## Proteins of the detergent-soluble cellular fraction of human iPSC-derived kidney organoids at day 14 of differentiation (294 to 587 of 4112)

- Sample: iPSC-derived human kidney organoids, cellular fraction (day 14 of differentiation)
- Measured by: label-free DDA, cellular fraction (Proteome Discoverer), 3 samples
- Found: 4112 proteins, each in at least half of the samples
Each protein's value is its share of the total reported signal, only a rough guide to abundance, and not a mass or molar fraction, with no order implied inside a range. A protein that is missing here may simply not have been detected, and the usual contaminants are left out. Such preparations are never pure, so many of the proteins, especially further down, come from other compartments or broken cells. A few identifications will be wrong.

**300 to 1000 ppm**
gene	accession	known_location
A0A0A0MTS2	A0A0A0MTS2	
AARS1	P49588	cytoplasm and nucleus
ACAD9	Q9H845	mitochondrion
ACADM	Q5T4U5	
ACSL3	B2RBE0	
ACTN1	P12814	cytoplasm and cytoskeleton
ACTR1A	P61163	cytoplasm and cytoskeleton
ACTR2	P61160	cytoplasm and cytoskeleton
ADH5	Q5U043	
AGRN	O00468	secreted and extracellular space
AIFM1	O95831	mitochondrion and cytoplasm
AKR1B1	P15121	cytoplasm
ALDH6A1	Q02252	mitochondrion
ALDH9A1	B4DE91	
ALYREF	E9PB61	
ANXA5	P08758	
AP2B1	A8K916	
API5	Q9BZZ5	nucleus and cytoplasm
ARCN1	P48444	cytoplasm and Golgi
ARF4	P18085	Golgi and membrane
ARL6IP5	B3KQB4	
ARPC2	O15144	cytoplasm and cytoskeleton
ATP5PB	P24539	mitochondrion
BCLAF1	Q9NYF8	cytoplasm and nucleus
BLOC1S5-TXNDC5	Q86UY0	
BUB3	O43684	nucleus and chromosome
CAD	P27708	cytoplasm and nucleus
CALU	O43852	endoplasmic reticulum and Golgi
CAPZA1	P52907	cytoplasm and cytoskeleton
CAPZB	B2R7T8	
CCAR2	Q8N163	nucleus and cytoplasm
CD276	A8K9J6	
CDC42	P60953	cell membrane and cytoplasm
CELF1	Q92879	nucleus and cytoplasm
CGNL1	Q0VF96	cell junction and tight junction
CLIC1	A0A1U9X8Y4	
CNBP	P62633	nucleus and cytoplasm
COPA	P53621	cytoplasm and Golgi
COPB2	P35606	cytoplasm and cytosol
COX4I1	P13073	mitochondrion
CRYZ	Q08257	cytoplasm
CSE1L	P55060	cytoplasm and nucleus
CTNNA1	P35221	cytoplasm and cytoskeleton
CTNNB1	P35222	cytoplasm and nucleus
CTNND1	C9JZR2	
CTSB	P07858	lysosome and melanosome
CTSC	P53634	lysosome
CTSD	A0A1B0GVD5	
CYB5R3	A0A024R4X0	
CYCS	C9JFR7	
DARS1	P14868	cytoplasm and cytosol
DAZAP1	Q96EP5	cytoplasm and nucleus
DDAH2	O95865	cytoplasm and mitochondrion
DDX1	Q92499	nucleus and cytoplasm
DDX6	P26196	cytoplasm and p-body
DECR1	Q16698	mitochondrion
DEK	P35659	nucleus
DHCR7	A8K0D2	
DLAT	P10515	mitochondrion
DLST	P36957	mitochondrion and nucleus
DPYSL3	Q14195	cytoplasm and cell projection
DSP	P15924	cell junction and desmosome
ECH1	Q13011	mitochondrion and peroxisome
EFTUD2	Q6IBM8	
EIF2S1	P05198	cytoplasm and stress granule
EIF2S3	P41091	cytoplasm and cytosol
EIF3B	P55884	cytoplasm and stress granule
EIF3C	B4DVQ5	
EIF3D	O15371	cytoplasm
EIF3I	Q13347	cytoplasm
EIF3L	Q9Y262	cytoplasm
EIF4A3	P38919	nucleus and cytoplasm
EIF4G1	E7EX73	
EPB41L3	Q9Y2J2	cytoplasm and cytoskeleton
EPRS1	P07814	cytoplasm and cytosol
ERLIN2	O94905	endoplasmic reticulum
EWSR1	B0QYK0	
FBL	Q96BS4	
FDFT1	P37268	endoplasmic reticulum
FH	P07954	mitochondrion and cytoplasm
FKBP4	Q02790	cytoplasm and cytosol
FTL	P02792	cytoplasmic vesicle and autophagosome
FUBP3	Q96I24	nucleus
G6PD	Q2VF42	
GLG1	Q92896	Golgi and cytoplasm
GNPDA1	P46926	cytoplasm
GPD2	P43304	mitochondrion
H0YHG0	H0YHG0	
H1-0	P07305	nucleus and chromosome
HACD3	Q9P035	endoplasmic reticulum
HADH	B2RB06	
HCFC1	A6NEM2	
HDAC1	Q13547	nucleus
HDGF	B2RDE8	
HDLBP	A0A024R4E5	
HMGA2	P52926	nucleus
HMGB3	O15347	nucleus and chromosome
HNRNPAB	D6RBZ0	
HNRNPDL	O14979	nucleus and cytoplasm
HNRNPH3	P31942	nucleus
HNRNPUL2	Q1KMD3	nucleus
HP1BP3	Q5SSJ5	nucleus and chromosome
HSD17B12	Q53GQ0	endoplasmic reticulum
HSDL1	Q3SXM5	mitochondrion
HUWE1	A0A024R9Y3	
IARS	J3KR24	
IARS2	Q9NSE4	mitochondrion
IDH1	O75874	cytoplasm and cytosol
IGF2BP2	Q9Y6M1	nucleus and cytoplasm
IMMT	B4DS66	
IMPDH2	P12268	cytoplasm and nucleus
IPO5	O00410	cytoplasm and nucleus
ISYNA1	Q9NPH2	cytoplasm
KARS1	Q15046	cytoplasm and cytosol
KIF5B	P33176	cytoplasm and cytoskeleton
KTN1	Q86UP2	endoplasmic reticulum
LAMA1	P25391	secreted and extracellular space
LAMB1	P07942	secreted and extracellular space
LAMC1	P11047	secreted and extracellular space
LAMP1	P11279	lysosome and endosome membrane
LAP3	P28838	cytoplasm
LARS1	Q9P2J5	cytoplasm
LBR	A0A024R3R5	
LMAN1	P49257	endoplasmic reticulum and Golgi
LONP1	B3KXS5	
LRP1	Q07954	cell membrane and membrane
LRRC59	Q96AG4	microsome membrane and endoplasmic reticulum
LSS	P48449	endoplasmic reticulum
M0QYT0	M0QYT0	
MAP1B	A0A024RAM4	
MAT2A	P31153	
MCM2	P49736	nucleus and chromosome
MCM3	P25205	nucleus and chromosome
MCM4	P33991	nucleus and chromosome
MCM6	Q14566	nucleus and chromosome
MCM7	P33993	nucleus and chromosome
MDH1	P40925	cytoplasm and cytosol
MOGS	Q13724	endoplasmic reticulum
MSH2	P43246	nucleus and chromosome
MSH6	P52701	nucleus and chromosome
MTHFD1	P11586	cytoplasm
NACA	F8VZJ2	
NAP1L1	H0YIV4	
NAP1L4	B7ZB83	
NDUFA9	Q9BTT5	
NDUFB4	O95168	mitochondrion
NDUFS2	B7Z792	
NDUFV1	G3V0I5	
NID1	P14543	secreted and extracellular space
NNT	Q13423	mitochondrion
NOP56	O00567	nucleus and nucleolus
NPEPPS	E9PLK3	
NSDHL	Q15738	endoplasmic reticulum and lipid droplet
NUDT21	B2R6U8	
NUP155	O75694	nucleus and nuclear pore complex
NUP93	Q8N1F7	nucleus and nuclear pore complex
OGDH	E9PDF2	
PAFAH1B1	P43034	cytoplasm and cytoskeleton
PCBP2	Q15366	nucleus and cytoplasm
PDCD6IP	Q4W4Y1	
PDHA1	P08559	mitochondrion
PDHB	P11177	mitochondrion
PFKM	P08237	cytoplasm
PLEC	Q15149	cytoplasm and cytoskeleton
PLOD1	Q02809	rough endoplasmic reticulum membrane
PNP	Q8N7G1	
POR	Q59ED7	
PPP1CA	P62136	cytoplasm and nucleus
PPP2R1A	A8K3H8	
PRDX4	Q13162	cytoplasm and endoplasmic reticulum
PRMT1	E9PKG1	
PSAT1	Q9Y617	
PSIP1	O75475	nucleus
PSMA1	P25786	cytoplasm and nucleus
PSMA2	P25787	cytoplasm and nucleus
PSMA3	P25788	cytoplasm and nucleus
PSMA4	P25789	cytoplasm and nucleus
PSMA6	P60900	cytoplasm and nucleus
PSMA7	Q05DH1	
PSMB1	P20618	cytoplasm and nucleus
PSMB5	P28074	cytoplasm and nucleus
PSMB6	P28072	cytoplasm and nucleus
PSMC2	P35998	cytoplasm
PSMC4	P43686	cytoplasm and nucleus
PSMC5	P62195	cytoplasm and nucleus
PSMC6	A0A087X2I1	
PSMD1	Q99460	
PSMD11	O00231	nucleus and cytoplasm
PSMD13	A0A024R201	
PSMD2	Q13200	
PSMD3	O43242	
PSMD6	Q15008	
PTGES3	A0A087WYT3	
PXDN	Q92626	secreted and extracellular space
QPRT	V9HWJ5	
RAB14	P61106	recycling endosome and early endosome membrane
RAB2A	P61019	endoplasmic reticulum and melanosome
RAB5C	P51148	cell membrane and early endosome membrane
RAB8B	Q92930	cell membrane and cytoplasmic vesicle
RAC1	P63000	cell membrane and melanosome
RANBP1	F6WQW2	
RANBP2	P49792	nucleus and nuclear pore complex
RARS1	P54136	cytoplasm and cytosol
RBBP7	Q16576	nucleus
RBM14	Q96PK6	nucleus and nucleolus
RBM4	Q9BWF3	nucleus and nucleolus
RCN1	Q15293	endoplasmic reticulum
RDX	P35241	cell membrane and cytoplasm
RPA1	P27694	nucleus and pml body
RPL10	P27635	cytoplasm
RPL11	P62913	nucleus and nucleolus
RPL17	J3KRX5	
RPL24	P83731	cytoplasm
RPL27A	Q6NZ52	
RPL28	P46779	cytoplasm
RPL29	A0A024R326	
RPL34	P49207	cytoplasm and cytosol
RPL35	P42766	cytoplasm
RPL35A	P18077	cytoplasm
RPL36	Q9Y3U8	cytoplasm and cytosol
RPL37A	P61513	cytoplasm
RPS10	P46783	cytoplasm and nucleus
RPS11	P62280	cytoplasm and nucleus
RPS13	P62277	cytoplasm and nucleus
RPS17	P08708	cytoplasm and nucleus
RPS21	P63220	cytoplasm and cytosol
RPS23	P62266	cytoplasm and cytosol
RPS25	P62851	cytoplasm
RPS28	P62857	cytoplasm and cytosol
RPS6	P62753	cytoplasm and nucleus
RPS7	P62081	cytoplasm and cytoskeleton
RRBP1	Q9P2E9	endoplasmic reticulum
RTN4	Q9NQC3	endoplasmic reticulum and cell membrane
RUVBL1	Q9Y265	nucleus and nucleoplasm
RUVBL2	Q9Y230	nucleus and nucleoplasm
SCARB2	A0A1W2PQR6	
SDHA	P31040	mitochondrion
SEC61A1	B4DR61	
SEPT7	Q8TC62	
SEPT9	A0A024R8V0	
SF1	B4DJU4	
SF3A1	Q15459	nucleus
SF3B1	O75533	nucleus
SF3B2	Q13435	nucleus
SLC16A1	B4DKS0	
SLC25A11	Q02978	mitochondrion
SLC25A5	P05141	mitochondrion and membrane
SLIRP	G3V2S9	
SMARCA4	P51532	nucleus
SMARCA5	O60264	nucleus and chromosome
SMARCC1	Q58EY4	
SMC1A	Q14683	nucleus and chromosome
SMC3	Q86VX4	
SNRNP70	P08621	nucleus and nucleoplasm
SNRPA	P09012	nucleus
SNRPD1	P62314	cytoplasm and cytosol
SOD1	P00441	cytoplasm and nucleus
SRP14	P37108	cytoplasm
SRP9	P49458	cytoplasm
SRRT	Q9BXP5	nucleus and nucleoplasm
SRSF9	Q13242	nucleus
SSB	B5BUB5	
SSRP1	Q08945	nucleus and nucleolus
STRAP	Q9Y3F4	cytoplasm and nucleus
STT3A	P46977	endoplasmic reticulum
SUCLG1	P53597	mitochondrion
SUMO2	P61956	nucleus and pml body
SUPT16H	Q9Y5B9	nucleus and chromosome
TALDO1	P37837	nucleus and cytoplasm
TARDBP	A0A0A0N0L3	
TCERG1	O14776	nucleus
TECR	B3KM97	
THRAP3	Q9Y2W1	nucleus and nucleoplasm
TMED10	P49755	endoplasmic reticulum and Golgi
TMX1	Q9H3N1	endoplasmic reticulum and mitochondrion
TP53BP1	Q12888	nucleus and chromosome
TUBA4A	P68366	cytoplasm and cytoskeleton
U2AF1	Q01081	nucleus
U2AF2	P26368	nucleus
UBA2	Q9UBT2	cytoplasm and nucleus
UGDH	O60701	
UGGT1	Q9NYU2	endoplasmic reticulum
VAPA	A8KA83	
VARS	A0A1U9X9D5	
VAT1	Q99536	cytoplasm and mitochondrion
VCAN	E9PF17	
VCL	P18206	cell membrane and cell junction
VDAC3	Q9Y277	mitochondrion and membrane
VPS35	Q96QK1	cytoplasm and membrane
WDR1	Q53GN4	
XPO1	O14980	cytoplasm and nucleus
YBX3	P16989	cytoplasm and nucleus
YWHAB	P31946	cytoplasm and melanosome
YWHAG	P61981	cytoplasm and cytosol